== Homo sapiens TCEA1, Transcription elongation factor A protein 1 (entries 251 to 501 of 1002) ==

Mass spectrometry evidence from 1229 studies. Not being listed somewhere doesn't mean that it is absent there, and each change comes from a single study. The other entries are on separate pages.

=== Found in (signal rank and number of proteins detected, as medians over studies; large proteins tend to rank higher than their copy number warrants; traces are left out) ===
H460 cells: rank 950 of 4800 (2 studies, 710 to 1200)
neural retina: rank 390 of 810 (1 study)
HCT116 cells: rank 1000 of 5400 (31 studies, middle half 830 to 1300)
SeAx cells: rank 820 of 3500 (1 study)
SD-1 cells: rank 1100 of 5700 (1 study)
THP-1 cells: rank 950 of 4600 (18 studies, middle half 550 to 1100)
HSB-2 cells: rank 810 of 3300 (1 study)
H4 neuroglioma cells: rank 820 of 3500 (1 study)
vertebra: rank 1100 of 5700 (1 study)
osteosarcoma cells: rank 1200 of 7100 (1 study)
U-87 MG cells: rank 1000 of 5200 (4 studies, 620 to 1400)
SKM-1 cells: rank 1100 of 6000 (1 study)
1321N1 cells: rank 1500 of 11000 (1 study)
COR-L24 cells: rank 1300 of 8500 (1 study)
UPMM3 cells: rank 810 of 3200 (1 study)
exocrine pancreas parenchyma: rank 1100 of 5900 (1 study)
DKFZ-BT66 cells: rank 1100 of 5700 (1 study)
iPSC-derived podocytes: rank 830 of 3400 (1 study)
PSN1 cells: rank 1400 of 8900 (1 study)
epidermis: rank 710 of 2400 (2 studies, 560 to 860)
peripheral blood leukemia cells: rank 1100 of 5600 (3 studies, 980 to 1200)
tonsil: rank 1000 of 5000 (1 study)
HepG2 cells: rank 1100 of 6000 (20 studies, middle half 860 to 1400)
A375 cells: rank 1100 of 5800 (15 studies, middle half 940 to 1300)
lung microvascular endothelial cells: rank 990 of 4600 (1 study)
Flp-In 293 cells: rank 1300 of 7700 (1 study)
mammary xenograft tumor (Homo sapiens with Mus musculus): rank 1300 of 8100 (1 study)
ovarian carcinoma: rank 970 of 4400 (1 study)
OCI-AML3 cells: rank 970 of 4300 (3 studies, 660 to 1300)
MEG-01 cells: rank 1300 of 7300 (2 studies, 890 to 1600)
MM.1S cells: rank 1100 of 5400 (7 studies, 460 to 1600)
SiHa cells (Homo sapiens with Human papillomavirus type 16): rank 930 of 3900 (1 study)
A1847 cells: rank 980 of 4400 (1 study)
Patu-T cells: rank 780 of 2800 (1 study)
NLF cells: rank 890 of 3600 (1 study)
A375R cells: rank 1100 of 5600 (1 study)
1BR3-hTERT cells: rank 1300 of 7400 (1 study)
BE(2)-C cells: rank 1100 of 5400 (2 studies, 960 to 1200)
prostate cancer cells: rank 1300 of 7100 (3 studies, 500 to 1600)
OECM-1 cells: rank 1200 of 6700 (1 study)
BT-20 cells: rank 1200 of 6000 (2 studies, 860 to 1500)
hTERT RPE-1 cells: rank 1300 of 7100 (3 studies, 940 to 1300)
BJ-5ta cells: rank 1200 of 6400 (1 study)
HK-2 cells: rank 1000 of 4600 (2 studies, 890 to 1200)
pancreatic cancer cells: rank 1200 of 6300 (3 studies, 650 to 1800)
endometrium: rank 950 of 4000 (1 study)
CFPAC-1 cells: rank 720 of 2300 (1 study)
iPS cells: rank 880 of 3400 (5 studies, 790 to 920)
breast cell lines: rank 740 of 2300 (1 study)
HD-MB03 cells: rank 1000 of 4300 (2 studies, 960 to 1000)
iPSC-derived dopaminergic neurons: rank 1400 of 8800 (1 study)
HEK293T cells: rank 1000 of 4500 (49 studies, middle half 820 to 1300)
CD4+ CAR-T cells: rank 1100 of 5100 (1 study)
CD8+ T cells: rank 780 of 2600 (3 studies, 500 to 1400)
induced regulatory T cells: rank 900 of 3500 (1 study)
kidney organoids: rank 950 of 3800 (2 studies, 700 to 1200)
differentiated neural progenitor cells: rank 1200 of 5900 (1 study)
A549 cells (Homo sapiens with Influenza B virus): rank 1100 of 5300 (1 study)
LNCaP-abl cells: rank 670 of 1900 (1 study)
TIG-3 cells: rank 1300 of 6700 (1 study)
HPDE cells: rank 780 of 2500 (1 study)
Huh7 cells: rank 1300 of 7200 (11 studies, middle half 1000 to 2100)
patient-derived tumoroids: rank 1300 of 6600 (1 study)
LNCaP cells: rank 1100 of 5000 (8 studies, middle half 920 to 1400)
bone marrow leukemic blasts: rank 730 of 2200 (1 study)
THP-1 cells (Homo sapiens with Semliki Forest virus): rank 1100 of 4900 (1 study)
AsPC-1 cells: rank 990 of 4000 (3 studies, 660 to 1600)
colorectal cancer organoids: rank 1200 of 6200 (3 studies, 1000 to 2800)
cerebral organoids: rank 1200 of 5700 (8 studies, middle half 1100 to 1700)
HUVEC-CS cells: rank 1200 of 5900 (1 study)
skin tumor: rank 1300 of 6500 (1 study)
induced neurons: rank 1200 of 5900 (5 studies, 840 to 2200)
BeWo b30 cells: rank 1000 of 4000 (1 study)
A549-ACE2 cells (Homo sapiens with Severe acute respiratory syndrome coronavirus 2): rank 1200 of 5700 (3 studies, 980 to 1500)
MCF7 and T47D cells: rank 1400 of 7400 (1 study)
HCT-15 cells: rank 1200 of 5900 (2 studies, 340 to 2100)
SUM159PT cells: rank 1200 of 5600 (5 studies, 680 to 1500)
colon cancer cells: rank 1200 of 6100 (1 study)
CD34+ bone marrow cells: rank 1000 of 4100 (1 study)
gastric cancer cell lines: rank 1400 of 7500 (1 study)
giant cell tumor of bone cells: rank 1300 of 7000 (1 study)
Hs68 cells: rank 540 of 1200 (1 study)
WM239A cells: rank 1400 of 7200 (1 study)
LN-229 cells: rank 860 of 2900 (1 study)
AML blasts: rank 1200 of 5800 (2 studies, 1100 to 1300)
A549-ACE2 cells: rank 1200 of 5700 (3 studies, 940 to 1400)
brain organoids (Homo sapiens with Oropouche virus): rank 1200 of 5200 (1 study)
coronary artery endothelial cells: rank 1100 of 4700 (3 studies, 1000 to 1200)
ARPE-19 cells: rank 1300 of 6600 (2 studies, 1100 to 1500)
Panc 10.05 cells: rank 1200 of 5500 (1 study)
imBMEP-A cells: rank 960 of 3500 (1 study)
SCC61 cells: rank 930 of 3300 (1 study)
activated CD4+ T cells: rank 960 of 3400 (1 study)
SK-MEL-28 cells: rank 1400 of 7000 (2 studies, 1300 to 1500)
Ewing sarcoma cells: rank 1400 of 7300 (1 study)
THP-1 macrophages: rank 1200 of 5200 (8 studies, middle half 980 to 1800)
EA.hy926 cells: rank 1500 of 7900 (2 studies, 940 to 2000)
cultured breast cell line: rank 1400 of 6900 (1 study)
ovarian tumor: rank 1400 of 7300 (3 studies, 980 to 1700)
HPAC cells: rank 1100 of 4300 (2 studies, 730 to 1500)
SW1990 cells: rank 1400 of 7000 (1 study)
HCC1937 cells: rank 1100 of 4100 (1 study)
T-REx-293 cells: rank 1400 of 7100 (2 studies, 1400 to 1500)
Hep3B2.1-7 cells: rank 1400 of 6600 (1 study)
trophoblast stem cells: rank 1200 of 5200 (2 studies, 1200 to 1300)
low-grade serous ovarian carcinoma cell lines: rank 1300 of 5500 (1 study)
pancreatic duct-like organoids: rank 1200 of 5200 (2 studies, 830 to 1600)
articular chondrocytes: rank 1400 of 7200 (1 study)
HPAF-II cells: rank 1100 of 3800 (2 studies, 950 to 1200)
U2OS cells: rank 1300 of 5900 (16 studies, middle half 920 to 1700)
SK-MEL-239 cells: rank 1200 of 4700 (1 study)
pancreatic neuroendocrine neoplasm: rank 1400 of 7000 (1 study)
MCF10A cells: rank 1300 of 6000 (8 studies, middle half 1200 to 1900)
dermal interstitial fluid: rank 620 of 1300 (1 study)
LS1034 cells: rank 1500 of 7900 (1 study)
glioblastoma cells: rank 1500 of 6800 (4 studies, 530 to 2000)
T47D cells: rank 1200 of 4300 (8 studies, middle half 930 to 1300)
dermal microvascular endothelial cells: rank 1400 of 6700 (2 studies, 790 to 2100)
SK-HEP-1 cells: rank 1100 of 3600 (1 study)
C1R cells: rank 840 of 2200 (1 study)
blastocyst: rank 1400 of 5800 (1 study)
MCF-7 cells: rank 1200 of 4400 (34 studies, middle half 1000 to 1600)
HFFF-TERT fibroblasts: rank 1500 of 6900 (2 studies, 1100 to 1800)
DAOY cells: rank 1400 of 5900 (2 studies, 960 to 1800)
UPMD2 cells: rank 1000 of 3200 (1 study)
HEK293 cells: rank 1300 of 5400 (47 studies, middle half 950 to 1700)
MDA-MB-231 cells: rank 1200 of 4700 (35 studies, middle half 960 to 1600)
RERF-LC-KJ cells: rank 1000 of 3300 (1 study)
iPSC-derived endothelial cells: rank 1500 of 6700 (1 study)
Expi293F cells: rank 1100 of 3400 (1 study)
colon organoids: rank 1300 of 4800 (2 studies, 1200 to 1400)
Huh7 cells (Homo sapiens with SARS coronavirus): rank 1500 of 6500 (1 study)
HEK293T cells (Homo sapiens with Human immunodeficiency virus 1): rank 540 of 880 (1 study)
monocytes: rank 990 of 3000 (3 studies, 930 to 1100)
cancer-associated fibroblasts: rank 1500 of 6700 (2 studies, 1200 to 1800)
colorectal adenoma: rank 1300 of 5200 (2 studies, 1200 to 1500)
RD cells: rank 1600 of 7700 (2 studies)
MDA-MB-468 cells: rank 1400 of 6200 (4 studies, 1300 to 1700)
786-O cells: rank 740 of 1600 (1 study)
451Lu cells: rank 1200 of 4000 (1 study)
HaCaT cells: rank 1000 of 3200 (8 studies, middle half 790 to 1200)
QH cells: rank 1100 of 3500 (1 study)
A549 cells (Homo sapiens with Severe acute respiratory syndrome coronavirus 2): rank 1200 of 4100 (4 studies, 630 to 1700)
NCH82 cells: rank 940 of 2600 (1 study)
HT-1080 cells: rank 1300 of 5000 (5 studies, 870 to 2200)
synovial fibroblasts: rank 1200 of 4100 (2 studies, 530 to 1800)
perirhinal cortex: rank 1300 of 4900 (1 study)
A549-ACE2 cells (Homo sapiens with Severe acute respiratory syndrome-related coronavirus): rank 1400 of 5700 (1 study)
HFFF-TERT fibroblasts (Homo sapiens with human cytomegalovirus): rank 1600 of 7300 (1 study)
neuroblastoma cells: rank 740 of 1600 (3 studies, 210 to 940)
Capan-2 cells: rank 1100 of 3700 (2 studies, 930 to 1300)
HFFF-TERT fibroblasts (Homo sapiens with Vaccinia virus): rank 1600 of 6900 (2 studies, 1200 to 1900)
BT40 cells: rank 1300 of 4600 (1 study)
NUGC-4 cells: rank 910 of 2300 (1 study)
ReN-derived astrocytes: rank 910 of 2300 (1 study)
PL45 cells: rank 940 of 2500 (1 study)
SU-DIPGXIII cells: rank 960 of 2600 (1 study)
OMM2.3 cells: rank 1100 of 3300 (1 study)
astrocytes (Homo sapiens with Human immunodeficiency virus 1 with Severe acute respiratory syndrome coronavirus 2): rank 1400 of 5600 (1 study)
SQ20B cells: rank 1100 of 3200 (1 study)
brainstem organoids: rank 1000 of 3000 (1 study)
3D bone model: rank 1100 of 3300 (1 study)
skull: rank 1400 of 5100 (1 study)
LS174T cells: rank 1300 of 4700 (2 studies, 1000 to 1600)
MRC-5 cells (Homo sapiens with Simian adenovirus Y25 with Severe acute respiratory syndrome coronavirus 2): rank 1500 of 5900 (1 study)
HFE cells: rank 780 of 1700 (1 study)
pancreatic stroma: rank 1400 of 5300 (1 study)
pancreatic cancer cell lines: rank 1100 of 3500 (1 study)
retinal pigment epithelium: rank 1600 of 7100 (1 study)
patient-derived glioblastoma cells: rank 1200 of 4100 (1 study)
iPSC-derived neural cells: rank 1800 of 8300 (1 study)
CHLA-266 cells: rank 1000 of 2700 (1 study)
NB1 cells: rank 1800 of 8300 (2 studies, 1600 to 1900)
midbrain organoids: rank 1500 of 6300 (1 study)
kidney tubular epithelial cells: rank 1900 of 9200 (1 study)
CA1 region of hippocampus: rank 1400 of 5300 (1 study)
bone marrow: rank 1200 of 3800 (2 studies, 1100 to 1300)
UPMM2 cells: rank 1100 of 3000 (1 study)
MKN cells: rank 930 of 2200 (1 study)
esophagus: rank 1500 of 5800 (3 studies, 1400 to 1600)
spleen: rank 1100 of 3200 (1 study)
OVSAHO cells: rank 1400 of 5000 (1 study)
Caco-2 cells (Homo sapiens with Severe acute respiratory syndrome coronavirus 2): rank 1400 of 5100 (4 studies, 650 to 1700)
jejunal enterocytes: rank 1600 of 6200 (1 study)
HFFF2 cells (Homo sapiens with Human betaherpesvirus 5): rank 1600 of 6800 (1 study)
breast: rank 1500 of 5900 (3 studies, 1000 to 4100)
brain microvascular endothelial cells: rank 1400 of 4900 (5 studies, 1200 to 1600)
breast tumor: rank 1300 of 4100 (7 studies, 880 to 1500)
MCF7-TR cells: rank 720 of 1300 (1 study)
293T cells (Homo sapiens with Severe acute respiratory syndrome coronavirus 2): rank 1800 of 7600 (1 study)
MNT-1 cells: rank 1500 of 5800 (2 studies, 1300 to 1700)
BxPC-3 cells: rank 1200 of 3300 (3 studies)
Huh7 cells (Homo sapiens with Severe acute respiratory syndrome coronavirus 2): rank 1500 of 5900 (2 studies, 600 to 2500)
OVCAR-8 cells: rank 1300 of 4100 (2 studies, 910 to 1700)
stem cell-derived cerebral organoids: rank 1500 of 5600 (1 study)
MO3.13 cells: rank 870 of 1800 (4 studies, 490 to 1100)
BLM cells: rank 1800 of 7700 (1 study)
enteroids: rank 1600 of 6300 (1 study)
podocytes: rank 1100 of 2700 (2 studies, 820 to 1300)
Caco-2 cells: rank 1500 of 5200 (5 studies, 520 to 1900)
iPSC-derived microglia: rank 1700 of 6700 (2 studies, 1000 to 2300)
KYSE-270 cells: rank 1900 of 8300 (1 study)
HFFF2 cells: rank 1700 of 6700 (1 study)
C-33 A cells: rank 760 of 1400 (1 study)
pancreatic islets: rank 1400 of 4700 (3 studies, 1400 to 1500)
NB4 cells: rank 1400 of 4900 (2 studies, 1000 to 1900)
iPSC-derived cortical neurons: rank 1500 of 5500 (2 studies, 980 to 2100)
glioblastoma stem cells: rank 1200 of 3400 (1 study)
astrocytes (Homo sapiens with Severe acute respiratory syndrome coronavirus 2): rank 1600 of 5600 (1 study)
bone marrow mesenchymal stromal cells: rank 1400 of 4800 (2 studies, 1200 to 1700)
U251 cells: rank 1500 of 5400 (3 studies, 470 to 1800)
cultured cancer cells: rank 1900 of 8300 (1 study)
HMEC-1 cells: rank 1200 of 3300 (1 study)
HFE145 cells: rank 1000 of 2400 (1 study)
bone marrow plasma cells: rank 1300 of 3900 (1 study)
intestine: rank 970 of 2200 (1 study)
293T cells: rank 1500 of 5400 (2 studies, 1300 to 1700)
SNU-423 cells: rank 1700 of 6600 (1 study)
MM6 cells: rank 1600 of 5900 (1 study)
melanoma: rank 1800 of 7300 (3 studies, 700 to 2000)
iPSC-derived cardiac cells: rank 1700 of 6800 (1 study)
Calu-3 cells (Homo sapiens with Severe acute respiratory syndrome coronavirus 2): rank 1800 of 7400 (3 studies, 1400 to 1900)
exocrine pancreas: rank 1600 of 5800 (2 studies)
Mono-Mac-6 cells: rank 1600 of 6000 (1 study)
LGG275 astrocytoma cells: rank 1500 of 5300 (1 study)
stem cell-derived cardiomyocyte aggregates: rank 1300 of 4000 (1 study)
dermal fibroblasts: rank 1600 of 5700 (9 studies, middle half 1100 to 2000)
pericytes (Homo sapiens with Human immunodeficiency virus 1 with Severe acute respiratory syndrome coronavirus 2): rank 1700 of 6500 (1 study)
intrahepatic cholangiocarcinoma cell lines: rank 1100 of 2700 (1 study)
honeycomb cyst airway: rank 1300 of 3500 (1 study)
HGEK-16 gingival keratinocytes (Homo sapiens with Aggregatibacter actinomycetemcomitans): rank 1200 of 3300 (1 study)
OKF6/TERT1 cells: rank 1400 of 4100 (1 study)
Huh7 cells (Homo sapiens with Zika virus): rank 920 of 1800 (1 study)
low-density neutrophils: rank 1200 of 3200 (1 study)
MRC-5 cells: rank 1500 of 4700 (2 studies, 1400 to 1600)
glioma stem cells: rank 1800 of 7000 (3 studies, 1500 to 2200)
RCC4 cells: rank 1700 of 6300 (1 study)
urothelial tumoroids: rank 1300 of 3800 (1 study)
frontal lobe: rank 1200 of 3000 (1 study)
jejunal enteroids: rank 1800 of 6700 (1 study)
D283 Med cells: rank 2100 of 9600 (1 study)
DLD-1 cells: rank 1400 of 4200 (8 studies, middle half 1100 to 1700)
Calu-3 cells: rank 1900 of 7400 (2 studies, 1400 to 2400)
brain endothelial cells: rank 2000 of 8500 (1 study)
kidney tubules: rank 1500 of 5000 (1 study)
pericytes (Homo sapiens with Severe acute respiratory syndrome coronavirus 2): rank 1800 of 6500 (1 study)
HBEC3-KT cells: rank 1500 of 4600 (1 study)
C3A cells: rank 1300 of 3400 (1 study)
HSC-6 cells: rank 1300 of 3200 (1 study)
ACH-3P cells: rank 1100 of 2600 (1 study)
OE33 cells: rank 1500 of 4600 (2 studies, 1200 to 1800)